Rrn3, RNA polymerase I-specific transcription initiation factor RRN3 in Mus musculus [B2RS91]

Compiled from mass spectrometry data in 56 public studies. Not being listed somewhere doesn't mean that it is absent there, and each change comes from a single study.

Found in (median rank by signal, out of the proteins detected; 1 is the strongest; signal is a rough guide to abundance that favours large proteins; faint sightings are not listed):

- calvaria; no. 280 of 4600 (1 study)
- forearm bone; no. 350 of 6400 (1 study)
- pelvis; no. 480 of 6100 (1 study)
- gastrocnemius muscle; no. 380 of 2600 (2 studies, 100 to 670)
- ML-1 cells; no. 2600 of 7000 (1 study)
- retina; no. 2600 of 5900 (2 studies, 560 to 4500)
- femur; no. 2700 of 6200 (1 study)
- pluripotent stem cells; no. 3300 of 7000 (1 study)
- NIH-3T3 cells; no. 3200 of 6800 (1 study)
- embryonic stem cells; no. 3100 of 5700 (14 studies, middle half 2900 to 3300)
- gastruloids; no. 3200 of 5000 (1 study)
- Hepa 1-6 cells; no. 4000 of 7800 (1 study)
- embryonic fibroblasts; no. 4000 of 7300 (4 studies, 3600 to 6100)
- immortalized macrophages; no. 3400 of 4900 (1 study)
- embryo; no. 3800 of 5700 (1 study)
- CD8+ T cells; no. 4100 of 6800 (3 studies, 970 to 4200)
- B16-F10 cells; no. 4500 of 7400 (1 study)
- MIN6 cells; no. 4800 of 8300 (1 study)
- thymus; no. 4700 of 8000 (1 study)
- activated B cells; no. 4700 of 7800 (2 studies, 3900 to 5400)
- Th2 cells; no. 4600 of 7200 (1 study)
- podocytes; no. 4600 of 7400 (1 study)
- somites; no. 4700 of 7500 (1 study)
- colon epithelium (Mus musculus with Citrobacter rodentium); no. 4400 of 6300 (1 study)
- anterior presomitic mesoderm; no. 4800 of 7500 (1 study)
- posterior presomitic mesoderm; no. 4900 of 7400 (1 study)
- spermatogonia; no. 5100 of 7300 (1 study)

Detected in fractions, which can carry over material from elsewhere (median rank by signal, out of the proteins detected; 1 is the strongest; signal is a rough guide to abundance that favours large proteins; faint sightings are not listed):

- pluripotent stem cells, chromatin; no. 1600 of 5600 (1 study)

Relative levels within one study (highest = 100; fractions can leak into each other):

- fractions of neural stem cells: whole 100, cytosol 49, nucleus 39

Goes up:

- primary B cells from mouse lymph nodes, activated in culture; LPS + IL-4 stimulation vs naive: 3.8-fold (n=3)
- CD19+ B cells sorted from lymph nodes of adult C57BL/6 mice; LPS and IL-4 (24 h) vs naive: quantified only in LPS + IL-4 (n=3)
- B cells purified from lymph nodes of adult C57BL/6 mice; anti-CD40 (40 h) vs naive: quantified only in CD40 (n=3)
- B cells purified from lymph nodes of adult C57BL/6 mice; anti-CD40 + IL-4 (40 h) vs naive: quantified only in CD40 + IL-4 (n=3)
- B cells purified from lymph nodes of adult C57BL/6 mice; anti-IgM (40 h) vs naive: quantified only in IgM (n=3)
- B cells purified from lymph nodes of adult C57BL/6 mice; anti-IgM + anti-CD40 (40 h) vs naive: quantified only in IgM + CD40 (n=3); this study has 2 more such comparisons
- primary CD4+ T cells from mice transduced with an empty vector; CD3/CD28 activation for 24 h vs non-stimulated, empty vector: 3.9-fold (n=4)
- primary CD4+ T cells from mice transduced with an empty vector; CD3/CD28 activation for 48 h vs non-stimulated, empty vector: 4.6-fold (n=4)
- CD8+ T cells from wild-type mice; CD3/CD28 stimulation for 48 h vs not stimulated, Foxk1 knockout: 5.7-fold (n=4)
- decellularized extracellular matrix of colon from mice; DSS colitis day 80 vs healthy: 2.1-fold (n=5)
- EpCAM+ colonic epithelial cells sorted from distal colon of C57BL/6 mice; wild-type C. rodentium-attached cells (6 dpi) vs uninfected: 1.4-fold (n=3)
- EpCAM+ colonic epithelial cells sorted from distal colon of C57BL/6 mice; CRM12 C. rodentium-attached cells (6 dpi) vs uninfected: 1.4-fold (n=3)
- mouse embryonic fibroblasts and early iPSC colonies during reprogramming with Yamanaka factors; CYLD-deficient vs wild-type, day 4 of reprogramming: 1.6-fold (n=3)
- mouse embryonic stem cells (E14TG2a) differentiated towards epiblast-like cells; 24 h of epiblast-like cell induction vs untreated: 2.1-fold (n=4)
- mouse embryonic stem cells (E14TG2a) differentiated towards epiblast-like cells; 48 h of epiblast-like cell induction vs untreated: 1.5-fold (n=4)
- mouse E14Tg2a embryonic stem cells; epiblast-like stem cells (72 h) vs 2iL ground state: 1.9-fold (n=3)
- mouse E14Tg2a embryonic stem cells; 2iL to serum/LIF for 1 day vs 2iL: 2.3-fold (n=3)
- mouse E14Tg2a embryonic stem cells; 2iL to serum/LIF for 3 days vs 2iL: 2.1-fold (n=3)
- mouse embryonic stem cell-derived gastruloids; 48 h vs 0 h: 1.7-fold (n=3)
- immortalized mouse macrophages with CRISPR MARCKS knockout; LPS (24 h) vs untreated, in MARCKS knockout cells: 2.2-fold (n=3)
- sorted male germ cells from mouse testis; round spermatids vs late diplotene spermatocytes: 1.9-fold (n=3)

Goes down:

- primary B cells from mouse lymph nodes, activated in culture; rapamycin vs no rapamycin, both with anti-IgM + anti-CD40 + IL-4: 2.2-fold (n=3)
- decellularized extracellular matrix of colon from mice; DSS colitis day 10 vs healthy: 3.6-fold (n=5)
- in vitro activated cytotoxic T lymphocytes from mouse, maintained in IL-2; cycloheximide vs none, during 4.5 h anti-CD3 restimulation, wild type: 2.5-fold (n=4)
- in vitro activated cytotoxic T lymphocytes from mouse, maintained in IL-2; cycloheximide vs none, during 4.5 h anti-CD3 restimulation, Usp30 knockout: 2.6-fold (n=4)
- cultured early preimplantation embryos of mice; cycloheximide (12 h) vs untreated (12 h): quantified only in Control 12 h (n=2)
- mouse embryonic fibroblasts with wild-type eIF2α (S/S); 200 nM halofuginone (5 h) vs untreated, in eIF2α S/S cells: 1.7-fold (n=2)
- mouse embryonic fibroblasts with non-phosphorylatable eIF2α (S51A, A/A); 200 nM halofuginone (5 h) vs untreated, in eIF2α A/A cells: 1.7-fold (n=2)
- TRF2ts Trf2-/-;p53-/- mouse embryonic fibroblasts; LB100 vs control shRNA without drug, both after 3 h telomere uncapping at 37 °C: 1.7-fold (n=3)
- mouse embryonic stem cell-derived gastruloids; 96 h vs 0 h: 2.6-fold (n=3)
- mouse embryonic stem cell-derived gastruloids; 120 h vs 0 h: 3-fold (n=3)
- liver of adult male CD2F1 mice; C26 tumour-bearing cachexia vs PBS control, both vehicle-treated: 3.4-fold (n=4)
- NIH3T3 mouse fibroblast stable clones expressing human Erk1; day 3 vs day 1 after plating, Erk1 R84S: 1.9-fold (n=3)
- NIH3T3 mouse fibroblast stable clones expressing human Erk1; day 3 vs day 1 after plating, Erk1 R84H: 2.4-fold (n=3)
- sorted male germ cells from mouse testis; early diplotene vs late pachytene spermatocytes: 1.6-fold (n=3)
- splenic B cells from adult C57BL/6J mice; fluvastatin pre-treatment vs none, both LPS + IL-4 in normal medium: 1.6-fold (n=4)
- splenic B cells from adult C57BL/6J mice; fluvastatin pre-treatment vs none, both LPS + IL-4 in cholesterol-free medium: 2.3-fold (n=4)

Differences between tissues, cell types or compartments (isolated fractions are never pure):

- mouse neural stem cells; nucleus vs whole cell input: 2.1-fold lower (n=4)

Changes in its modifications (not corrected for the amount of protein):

- S168 and/or S170 phosphorylation (B2RS91): mouse 3T3-L1 adipocytes differentiated in culture; TNF vs untreated, both unstimulated: 2-fold lower (n=4)
- S42 phosphorylation (B2RS91): 3T3-L1 adipocytes differentiated in culture from fibroblasts; BCNU and auranofin (2 h) vs untreated, both without insulin: 2.1-fold higher (n=4)
- S42 phosphorylation (B2RS91): 3T3-L1 adipocytes differentiated in culture from fibroblasts; insulin stimulation vs no insulin, both untreated: 6.1-fold higher (n=4)
- S42 phosphorylation (B2RS91): mouse 3T3-L1 adipocytes differentiated in culture; insulin (100 nM, 10 min) vs no insulin, in control cells: 2.6-fold higher (n=6)
- S42 phosphorylation (B2RS91): mouse 3T3-L1 adipocytes differentiated in culture; insulin (100 nM, 10 min) vs no insulin, in MPQ-treated cells: 2.1-fold higher (n=4)
- S42 phosphorylation (B2RS91): mouse 3T3-L1 adipocytes differentiated in culture; insulin (100 nM, 10 min) vs no insulin, in antimycin A-treated cells: 6-fold higher (n=4)
- S42 phosphorylation (B2RS91): mouse 3T3-L1 adipocytes differentiated in culture; TNF vs untreated, both insulin-stimulated: 1.8-fold lower (n=4)
- S42 phosphorylation (B2RS91): mouse 3T3-L1 adipocytes differentiated in culture; antimycin A vs untreated, both insulin-stimulated: 1.6-fold lower (n=4)
- S42 phosphorylation (B2RS91): ULK1/ULK2 double knockout mouse embryonic fibroblasts; HBSS starvation (1 h) vs fed DMEM, in ULK1-re-expressing cells: 5.4-fold lower (n=5)